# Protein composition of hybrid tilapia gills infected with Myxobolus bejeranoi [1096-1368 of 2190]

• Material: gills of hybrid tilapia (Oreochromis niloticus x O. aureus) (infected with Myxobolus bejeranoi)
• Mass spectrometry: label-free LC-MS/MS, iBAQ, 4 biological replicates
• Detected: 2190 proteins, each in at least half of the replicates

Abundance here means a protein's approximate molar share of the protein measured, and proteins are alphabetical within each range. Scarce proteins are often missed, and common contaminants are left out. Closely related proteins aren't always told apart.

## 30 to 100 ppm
acads (acyl-CoA dehydrogena); aclya (ATP-citrate synthas); acsl1a (acyl-CoA syntheta); acss2 (acyl-CoA synthetase); actl6a (actin like 6A); add1 (adducin 1); adsl (adenylosuccinate lya); adssl (adenylosuccinate syn); AEBP1; ago2 (argonaute RISC cata); AIFM2 (apoptosis inducing f); ak4 (adenylate kinase 4); aldh5a1 (succinate-s); alpl (alkaline phosphatase); ANXA2 (annexin A2); anxa3a (annexin A3a); aoc2 (primary amine); ap2b1 (AP-1 complex subun); arpc1a (actin related prot).
asrgl1 (asparaginase and); atg3 (autophagy related 3); atp6v0d1 (V-type proton ATPa); ATP8B1 (ATPase phospholip); A_TRINITY_DN1446_c0_g1_i5_i1.p1; bcap31 (B cell receptor as); bcas2; bckdha (branched chain k); bdh1 (D-beta-hydroxybutyra); bpnt1 (3(2), 5-bispho); bzw1a (basic leucine zip); c4b (complement C4); calm1b (calmodulin 2); capn1 (calpain-1 catalytic); CAPNS1 (calpain small su); cavin4a (caveolae-associ); cavin4b (caveolae-associate); cfh (complement factor H); ciao1 (cytosolic iron-su).
CLCN2 (chloride channel prot); clic2 (chloride intracell); clic4 (chloride intracel); clta (clathrin light chain); cmasa (N-acylneuraminate); CNP (2,3-cyclic nucleoti); col1a2 (Oreochromis nilot); cops8 (COP9 signalosome su); CPT1A (carnitine O-palmito); crk (adapter molecule crk); ctbp1 (C-terminal-binding); ddx3xa (DEAD-box helicase); dffa (DNA fragmentation f); dgkaa (diacylglycerol kinas); DHRS11 (dehydrogenase/re); diabloa (diablo homolog,); dnm2a (dynamin 2); dpp3 (dipeptidyl peptidas); DYNC1H1 (dynein cytoplasm).
D_TRINITY_DN202814_c0_g1_i1_i1.p1; eci2 (enoyl-CoA delta isome); ehd4 (EH domain-containing); eif2s3 (eukaryotic translati); eif3c (eukaryotic transla); eif3ea (eukaryotic trans); eif3ha (eukaryotic trans); eif3s6ip (eukaryotic tra); eif4bb (eukaryotic transl); eif5 (eukaryotic translati); ENSONIP00000001203.1 (uncharacterized LOC100706178); ENSONIP00000002533.2; ENSONIP00000004521.2 (uncharacterized LOC112841639); ENSONIP00000005484.2 (filamin B); ENSONIP00000006112.2; ENSONIP00000010740.1 (cathepsin D); ENSONIP00000011645.2 (complement factor properdin); ENSONIP00000013247.2; ENSONIP00000015457.1 (radixin).
ENSONIP00000016453.2 (sodium/potassium-transporting ATPase); ENSONIP00000016755.2 (NAD(P) transhydrogenase, mitochondria); ENSONIP00000017429.1 (glutathione hydrolase 5 proenzyme); ENSONIP00000018222.2; ENSONIP00000022720.2 (RAP1B, member of RAS oncogene famil); ENSONIP00000024067.2; ENSONIP00000026251.2; ENSONIP00000027304.1 (ubiquitin-conjugating enzyme E2 L3); ENSONIP00000033968.1 (alcohol dehydrogenase 5); ENSONIP00000036056.1 (transmembrane 9 superfamily member 2); ENSONIP00000036360.1; ENSONIP00000036912.1; ENSONIP00000041488.1 (L-rhamnose-binding lectin CSL2); ENSONIP00000041644.1; ENSONIP00000041882.1; ENSONIP00000042742.1 (protein SSUH2 homolog); ENSONIP00000043796.1; ENSONIP00000049507.1; ENSONIP00000049533.1.
ENSONIP00000057340.1 (caspase-3); ENSONIP00000059506.1; ENSONIP00000061034.1 (high mobility group protein B2); ENSONIP00000061257.1 (si:dkey-93h22.7); ENSONIP00000066703.1 (uncharacterized LOC100699110); ENSONIP00000067891.1 (hemoglobin subunit alpha-B); ENSONIP00000073621.1; ENSONIP00000073673.1; ENSONIP00000074848.1; ENSONIP00000075404.1 (myosin, heavy chain 11b, smooth musc); ENSONIP00000077060.1 (keratin, type II cytoskeletal 8); ENSONIP00000078208.1; ENSONIP00000079828.1 (interferon-induced protein 44); ENSONIP00000080148.1 (complement factor I); ENSONIP00000080318.1; entpd1 (ectonucleoside tr); epdl1 (ependymin-like 1); EPX (eosinophil peroxida); epyc (epiphycan).
etfdh (electron transfer); farsa (phenylalanyl-tRNA sy); fuca2 (alpha-L-fucosidase); gale (UDP-galactose-4-ep); gars1 (glycyl-tRNA synthet); ggh (gamma-glutamyl hydrol); gla (galactosidase alpha); glud1a (glutamate dehydroge); glyr1 (glyoxylate reductase 1); gm2a (GM2 ganglioside activa); gmppb (GDP-mannose pyropho); gmps (guanine monophosph); gna11a (guanine nucleotid); GNA13 (guanine nucleotide bi); GNG12 (guanine nucleotide); GPX1 (Oreochromis niloticu); grb2 (growth factor receptor); gspt1l (eukaryotic peptide cha); hars (histidyl-tRNA syntheta).
hdlbpa (high density lip); hmbsa (hydroxymethylbilane); hnrnpr (heterogeneous nuc); ifi35 (interferon induced); igf2bp2a (insulin like g); IMPA1 (inositol monophosph); impdh1b (IMP (inosine 5); ipo7 (importin 7); khdrbs1b (KH domain cont); lamc1 (laminin subunit g); lpp (LIM domain containin); lta4h (leukotriene A-4 h); lxn (latexin); magt1 (magnesium transporter); mapk1 (mitogen-activated); MAPK14 (mitogen-activated); mob1a (MOB kinase activa); MYH10 (myosin-10); MYLK (myosin light chain kina).
myom2a (myomesin-2); NCSTN (nicastrin); ndufa9a (NADH:ubiquinone); ndufs4 (NADH:ubiquinone o); nedd8l; nudt21 (nudix hydrolase 21); nup93 (nucleoporin 93); pcxb (pyruvate carboxylase); pdcd10a (programmed cell); pdlim7 (PDZ and LIM domai); pfdn5 (prefoldin 5); pglyrp2 (N-acetylmuramoyl); pgm2 (phosphoglucomutase); pgm5 (phosphoglucomutase); pip4k2aa (phosphatidylino); pir (pirin); plcd1b (1-phosphatidylinos); plek (pleckstrin); POLR2E (RNA polymerase II).
postnb (periostin); ppih (peptidylprolyl iso); ppp1r7 (protein phosphata); ppp2r5eb (protein phosphata); PRPS1L1 (phosphoribosyl); psmc1a (proteasome 26S sub); psmc4 (proteasome 26S sub); psmd12 (proteasome 26S su); psmg3 (proteasome assembl); puf60b (poly(U) binding s); pycr1a (pyrroline-5-carbo); pygl (glycogen phosphoryl); pygmb (glycogen phosphorylas); rae1 (ribonucleic acid ex); rangap1a (RAN GTPase activat); rbm4.3 (RNA-binding protein); rcc2 (regulator of chromo); rhoab (rho-related GTP-bin); RPL5 (60S ribosomal prote).
rpl5b (ribosomal protein); RSU1 (Ras suppressor prote); scgn (secretagogin); sdhb (succinate dehydroge); sec22bb (vesicle-traffic); septin10 (septin 10); serpinc1 (serpin family); serpinf2b (serpin peptid); serpinh1b (serpin family); sf3b6 (splicing factor 3b); smc1al (structural maint); snrpb (small nuclear ribonu); sptb (spectrin, beta, ery); SPTBN1 (spectrin beta chain); srsf4 (serine/arginine-r); strap (serine/threonine); tes (testin LIM domain pr); thop1 (thimet oligopepti); timm8a (translocase of in).
TNPO1 (transportin 1); tufm (Tu translation elon); uba2 (ubiquitin like modifie); uba5 (ubiquitin like modi); uchl1 (Oreochromis nilotic); uchl5 (ubiquitin C-termi); uggt1 (UDP-glucose glyco); upp1 (uridine phosphoryla); uqcrfs1 (cytochrome b-c1 co); vbp1 (VHL binding protein); VDAC3 (voltage-dependent a); vps4b (vacuolar protein); vtnb (vitronectin); vwf (von Willebrand facto); wasf2 (WASP family member); yars1 (tyrosyl-tRNA synt); ywhae2 (14-3-3 protein ep); zgc:101810 (actin-related); zgc:101858 (3-oxoacyl-).
zgc:86896; zmpste24 (zinc metallopep).

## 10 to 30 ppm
ap1b1 (adaptor related pr); AP2A1 (AP-2 complex subunit); c6 (complement C6); casp3a (caspase 3, apoptos); CDC37 (cell division cycle); clint1a (clathrin interac); coro7 (mitochondrial impo); csnk2b (casein kinase II).
dek (protein DEK); dera (deoxyribose-phosphate a); elmo1 (engulfment and ce); ENSONIP00000003516.2 (paraoxonase 2); ENSONIP00000004251.2 (NAD(P)H dehydrogenase); ENSONIP00000021832.2; ENSONIP00000034366.1 (drebrin-like protein A); ENSONIP00000048346.1.
ENSONIP00000060052.1 (rho GTPase-activating protein 1); ENSONIP00000066158.1; ENSONIP00000073205.1 (myelin basic protein-like); etf1a (eukaryotic transla); fam49a (protein FAM49A); fam49bb (family with seque); gclm (glutamate-cysteine); gpd2 (glycerol-3-phosphat).
hspa8b (heat shock cognat); MYOZ1 (myozenin 1); naa50 (N(alpha)-acetyltran); ndufc2 (NADH dehydrogena); rbp7b (retinol binding pro); rcc1 (regulator of chromoso); snrnp40 (small nuclear ri); snrpa1 (small nucle).
soul4 (heme-binding protei); ssrp1a (structure specifi); stoml2 (stomatin like 2); sugt1 (SGT1 homolog, MIS12); tfg (trafficking from ER); tsn (translin); txnrd3 (thioredoxin reduc); ugp2a (UTP--glucose-1-phosph).
zgc:103438 (digestive cys); zgc:136929 (C-terminal bin); zgc:91999 (protein kinase).